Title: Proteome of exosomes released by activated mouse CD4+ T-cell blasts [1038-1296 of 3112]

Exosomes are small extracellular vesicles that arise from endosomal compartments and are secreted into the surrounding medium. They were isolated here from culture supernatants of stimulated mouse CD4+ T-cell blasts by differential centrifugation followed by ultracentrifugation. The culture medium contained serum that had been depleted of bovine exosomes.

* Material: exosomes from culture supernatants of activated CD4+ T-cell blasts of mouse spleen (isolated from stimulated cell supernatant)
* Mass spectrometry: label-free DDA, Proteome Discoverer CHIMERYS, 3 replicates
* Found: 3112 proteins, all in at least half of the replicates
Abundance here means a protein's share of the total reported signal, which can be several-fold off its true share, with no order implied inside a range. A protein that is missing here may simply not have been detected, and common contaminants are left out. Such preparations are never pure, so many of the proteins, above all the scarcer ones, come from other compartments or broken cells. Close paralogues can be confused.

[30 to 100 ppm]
gene	protein
Abcf1	ATP-binding cassette sub-family F member 1
Acads	Short-chain specific acyl-CoA dehydrogenase, mitochondrial
Acadvl	Very long-chain specific acyl-CoA dehydrogenase, mitochondrial
Acot7	Cytosolic acyl coenzyme A thioester hydrolase
Adh5	Alcohol dehydrogenase class-3
Adprh	ADP-ribosylhydrolase ARH1
Afdn	Afadin
Agfg1	Arf-GAP domain and FG repeat-containing protein 1
Agps	Alkyldihydroxyacetonephosphate synthase, peroxisomal
Ahcyl1	S-adenosylhomocysteine hydrolase-like protein 1
Aimp2	Aminoacyl tRNA synthase complex-interacting multifunctional protein 2
Akr1a1	Aldo-keto reductase family 1 member A1
Aldh9a1	4-trimethylaminobutyraldehyde dehydrogenase
Anp32b	Acidic leucine-rich nuclear phosphoprotein 32 family member B
Ap1g1	AP-1 complex subunit gamma-1
Arfgef2	Brefeldin A-inhibited guanine nucleotide-exchange protein 2
Armh3	Armadillo-like helical domain-containing protein 3
Atp1b1	Sodium/potassium-transporting ATPase subunit beta-1
B2m	Beta-2-microglobulin
Baz2a	Bromodomain adjacent to zinc finger domain protein 2A
Bdh1	D-beta-hydroxybutyrate dehydrogenase, mitochondrial
Btla	B- and T-lymphocyte attenuator
Bzw1	eIF5-mimic protein 2
Bzw2	eIF5-mimic protein 1
Capn5	Calpain-5
Capn7	Calpain-7
Card11	Caspase recruitment domain-containing protein 11
Cd8a	T-cell surface glycoprotein CD8 alpha chain
Cdc23	Cell division cycle protein 23 homolog
Cdk1	Cyclin-dependent kinase 1
Cemip2	Cell surface hyaluronidase
Chd1l	Chromodomain-helicase-DNA-binding protein 1-like
Cisd2	CDGSH iron-sulfur domain-containing protein 2
Cnot1	CCR4-NOT transcription complex subunit 1
Copb1	Coatomer subunit beta
Copg1	Coatomer subunit gamma-1
Cops5	COP9 signalosome complex subunit 5
Cox4i1	Cytochrome c oxidase subunit 4 isoform 1, mitochondrial
Csnk2a1	Casein kinase II subunit alpha
Csnk2b	Casein kinase II subunit beta
Cstf3	Cleavage stimulation factor subunit 3
Ctbp1	C-terminal-binding protein 1
Dcps	m7GpppX diphosphatase
Ddt	D-dopachrome decarboxylase
Dennd2d	DENN domain-containing protein 2D
Dhfr	Dihydrofolate reductase
Dicer1	Endoribonuclease Dicer
Dlg1	Disks large homolog 1
Dnajc3	DnaJ homolog subfamily C member 3
Dnajc9	DnaJ homolog subfamily C member 9
Dstn	Destrin
Dtx2	Probable E3 ubiquitin-protein ligase DTX2
Eed	Polycomb protein EED
Eef1d	Elongation factor 1-delta
Eftud2	116 kDa U5 small nuclear ribonucleoprotein component
Eif3b	Eukaryotic translation initiation factor 3 subunit B
Eif4a3	Eukaryotic initiation factor 4A-III
Eif4b	Eukaryotic translation initiation factor 4B
Eif4g1	Eukaryotic translation initiation factor 4 gamma 1
Eif5	Eukaryotic translation initiation factor 5
Ephb2	Ephrin type-B receptor 2
Erp44	Endoplasmic reticulum resident protein 44
Ewsr1	RNA-binding protein EWS
Exoc6	Exocyst complex component 6
Exosc10	Exosome complex component 10
F10	Coagulation factor X
Fam3c	Protein FAM3C
Fcer1g	High affinity immunoglobulin epsilon receptor subunit gamma
Fen1	Flap endonuclease 1
Fibp	Acidic fibroblast growth factor intracellular-binding protein
Fkbp1a	Peptidyl-prolyl cis-trans isomerase FKBP1A
Fyb1	FYN-binding protein 1
Gatd3	Glutamine amidotransferase-like class 1 domain-containing protein 3, mitochondrial
Gimap1	GTPase IMAP family member 1
Glod4	Glyoxalase domain-containing protein 4
Glrx3	Glutaredoxin-3
Gmfg	Glia maturation factor gamma
Gmppa	Mannose-1-phosphate guanylyltransferase regulatory subunit alpha
Gnl3	Guanine nucleotide-binding protein-like 3
Gpaa1	GPI-anchor transamidase component GPAA1
Gpc1	Glypican-1
Gpx4	Phospholipid hydroperoxide glutathione peroxidase GPX4
Hars1	Histidine--tRNA ligase, cytoplasmic
Hk1	Hexokinase-1
Hm13	Signal peptide peptidase
Hmgb2	High mobility group protein B2
Hnrnph1	Heterogeneous nuclear ribonucleoprotein H
Hspa1b	Heat shock 70 kDa protein 1B
Ide	Insulin-degrading enzyme
Idi1	Isopentenyl-diphosphate Delta-isomerase 1
Ifngr1	Interferon gamma receptor 1
Ipo7	Importin-7
Irgm2	Immunity-related GTPase family M protein 2
Itga5	Integrin alpha-5
Itgb5	Integrin beta-5
Jak3	Tyrosine-protein kinase JAK3
Kars1	Lysine--tRNA ligase
Kbtbd2	Kelch repeat and BTB domain-containing protein 2
Lamp2	Lysosome-associated membrane glycoprotein 2
Lars1	Leucine--tRNA ligase, cytoplasmic
Lcp2	Lymphocyte cytosolic protein 2
Ldlr	Low-density lipoprotein receptor
Lman2	Vesicular integral-membrane protein VIP36
Lrrc8a	Volume-regulated anion channel subunit LRRC8A
Lrrfip2	Leucine-rich repeat flightless-interacting protein 2
Ltb4r	Leukotriene B4 receptor 1
Maff	Transcription factor MafF
Man1a1	Mannosyl-oligosaccharide 1,2-alpha-mannosidase IA
Map6	Microtubule-associated protein 6
Mapkapk3	MAP kinase-activated protein kinase 3
Matr3	Matrin-3
Mcm4	DNA replication licensing factor MCM4
Mcm7	DNA replication licensing factor MCM7
Memo1	Protein MEMO1
Mif	Macrophage migration inhibitory factor
Morc3	MORC family CW-type zinc finger protein 3
Mri1	Methylthioribose-1-phosphate isomerase
Mtmr12	Myotubularin-related protein 12
Mtr	Methionine synthase
Mtrex	Exosome RNA helicase MTR4
Mydgf	Myeloid-derived growth factor
Naa15	N-alpha-acetyltransferase 15, NatA auxiliary subunit
Naa35	N-alpha-acetyltransferase 35, NatC auxiliary subunit
Ndfip1	NEDD4 family-interacting protein 1
Ndufa8	NADH dehydrogenase [ubiquinone] 1 alpha subcomplex subunit 8
Ndufs1	NADH-ubiquinone oxidoreductase 75 kDa subunit, mitochondrial
Ndufv1	NADH dehydrogenase [ubiquinone] flavoprotein 1, mitochondrial
Nedd4l	E3 ubiquitin-protein ligase NEDD4-like
Nelfa	Negative elongation factor A
Nol11	Nucleolar protein 11
Nsd1	Histone-lysine N-methyltransferase, H3 lysine-36 specific
Nsf	Vesicle-fusing ATPase
Nsfl1c	NSFL1 cofactor p47
Nub1	NEDD8 ultimate buster 1
Nudt21	Cleavage and polyadenylation specificity factor subunit 5
Nup153	Nuclear pore complex protein Nup153
P04213	T-cell receptor beta chain V region C5
Paics	Bifunctional phosphoribosylaminoimidazole carboxylase/phosphoribosylaminoimidazole succinocarboxamide synthetase
Paip1	Polyadenylate-binding protein-interacting protein 1
Parvg	Gamma-parvin
Pdcd11	Protein RRP5 homolog
Phf6	PHD finger protein 6
Pi4k2b	Phosphatidylinositol 4-kinase type 2-beta
Pitpna	Phosphatidylinositol transfer protein alpha isoform
Plekho2	Pleckstrin homology domain-containing family O member 2
Plk1	Serine/threonine-protein kinase PLK1
Plrg1	Pleiotropic regulator 1
Ppid	Peptidyl-prolyl cis-trans isomerase D
Ppp1cb	Serine/threonine-protein phosphatase PP1-beta catalytic subunit
Ppp2cb	Serine/threonine-protein phosphatase 2A catalytic subunit beta isoform
Ppp2r2a	Serine/threonine-protein phosphatase 2A 55 kDa regulatory subunit B alpha isoform
Prdx6	Peroxiredoxin-6
Prep	Prolyl endopeptidase
Prf1	Perforin-1
Prkcq	Protein kinase C theta type
Prkcsh	Glucosidase 2 subunit beta
Prmt1	Protein arginine N-methyltransferase 1
Prps1	Ribose-phosphate pyrophosphokinase 1
Psmb10	Proteasome subunit beta type-10
Psmb6	Proteasome subunit beta type-6
Psmc1	26S proteasome regulatory subunit 4
Psmc3	26S proteasome regulatory subunit 6A
Psmd12	26S proteasome non-ATPase regulatory subunit 12
Psmd8	26S proteasome non-ATPase regulatory subunit 8
Ptbp3	Polypyrimidine tract-binding protein 3
Ptpn22	Tyrosine-protein phosphatase non-receptor type 22
Ptprj	Receptor-type tyrosine-protein phosphatase eta
Rab22a	Ras-related protein Rab-22A
Rab5a	Ras-related protein Rab-5A
Rad23b	UV excision repair protein RAD23 homolog B
Rad50	DNA repair protein RAD50
Rangap1	Ran GTPase-activating protein 1
Rbbp7	Histone-binding protein RBBP7
Rcc1	Regulator of chromosome condensation
Rgs19	Regulator of G-protein signaling 19
Rin3	Ras and Rab interactor 3
Rnf149	E3 ubiquitin-protein ligase RNF149
Rnh1	Ribonuclease inhibitor
Rnmt	mRNA cap guanine-N(7) methyltransferase
Rnps1	RNA-binding protein with serine-rich domain 1
Rpa1	Replication protein A 70 kDa DNA-binding subunit
Rpl19	Large ribosomal subunit protein eL19
Rpl9	Large ribosomal subunit protein uL6
Rps24	Small ribosomal subunit protein eS24
Rrs1	Ribosome biogenesis regulatory protein homolog
Rtn4	Reticulon-4
S100a11	Protein S100-A11
Scamp3	Secretory carrier-associated membrane protein 3
Scd2	Stearoyl-CoA desaturase 2
Scly	Selenocysteine lyase
Sec22b	Vesicle-trafficking protein SEC22b
Sec31a	Protein transport protein Sec31A
Selenbp1	Methanethiol oxidase
Set	Protein SET
Sf3a1	Splicing factor 3A subunit 1
Sf3b2	Splicing factor 3B subunit 2
Sgta	Small glutamine-rich tetratricopeptide repeat-containing protein alpha
Sipa1	Signal-induced proliferation-associated protein 1
Slc12a7	Solute carrier family 12 member 7
Slc1a4	Neutral amino acid transporter A
Slc20a1	Sodium-dependent phosphate transporter 1
Slc25a40	Mitochondrial glutathione transporter SLC25A40
Slc7a6	Y+L amino acid transporter 2
Slc9a9	Sodium/hydrogen exchanger 9
Smarca5	SWI/SNF-related matrix-associated actin-dependent regulator of chromatin subfamily A member 5
Smc1a	Structural maintenance of chromosomes protein 1A
Smc2	Structural maintenance of chromosomes protein 2
Smc4	Structural maintenance of chromosomes protein 4
Smchd1	Structural maintenance of chromosomes flexible hinge domain-containing protein 1
Snx5	Sorting nexin-5
Spata13	Spermatogenesis-associated protein 13
Spcs3	Signal peptidase complex subunit 3
Ssr1	Translocon-associated protein subunit alpha
St13	Hsc70-interacting protein
Stk38	Serine/threonine-protein kinase 38
Stt3a	Dolichyl-diphosphooligosaccharide--protein glycosyltransferase subunit STT3A
Supt6h	Transcription elongation factor SPT6
Tardbp	TAR DNA-binding protein 43
Tmod3	Tropomodulin-3
Tnfrsf26	Tumor necrosis factor receptor superfamily member 26
Tnfrsf8	Tumor necrosis factor receptor superfamily member 8
Tnip1	TNFAIP3-interacting protein 1
Tor1aip1	Torsin-1A-interacting protein 1
Tpm4	Tropomyosin alpha-4 chain
Traf1	TNF receptor-associated factor 1
Traf7	E3 ubiquitin-protein ligase TRAF7
Trappc3	Trafficking protein particle complex subunit 3
Tsnax	Translin-associated protein X
Tspan31	Tetraspanin-31
Ttn	Titin
Tubgcp2	Gamma-tubulin complex component 2
Tyk2	Non-receptor tyrosine-protein kinase TYK2
Uap1	UDP-N-acetylhexosamine pyrophosphorylase
Ube2d2	Ubiquitin-conjugating enzyme E2 D2
Ube2m	NEDD8-conjugating enzyme Ubc12
Ubl3	Ubiquitin-like protein 3
Uevld	Ubiquitin-conjugating enzyme E2 variant 3
Unc13d	Protein unc-13 homolog D
Upf1	Regulator of nonsense transcripts 1
Uqcrc1	Cytochrome b-c1 complex subunit 1, mitochondrial
Uqcrc2	Cytochrome b-c1 complex subunit 2, mitochondrial
Uqcrfs1	Cytochrome b-c1 complex subunit Rieske, mitochondrial
Vamp2	Vesicle-associated membrane protein 2
Vbp1	Prefoldin subunit 3
Vdac1	Non-selective voltage-gated ion channel VDAC1
Vdac2	Non-selective voltage-gated ion channel VDAC2
Vma12	Vacuolar ATPase assembly protein VMA12
Vps25	Vacuolar protein-sorting-associated protein 25
Vps26b	Vacuolar protein sorting-associated protein 26B
Vrk3	Serine/threonine-protein kinase VRK3
Wdr73	Integrator complex assembly factor WDR73
Wdr75	WD repeat-containing protein 75
Wwp1	NEDD4-like E3 ubiquitin-protein ligase WWP1
Xpo1	Exportin-1
Xpo7	Exportin-7
Xrcc5	X-ray repair cross-complementing protein 5
Xrn1	5'-3' exoribonuclease 1
Yars2	Tyrosine--tRNA ligase, mitochondrial
Zc3hav1	Zinc finger CCCH-type antiviral protein 1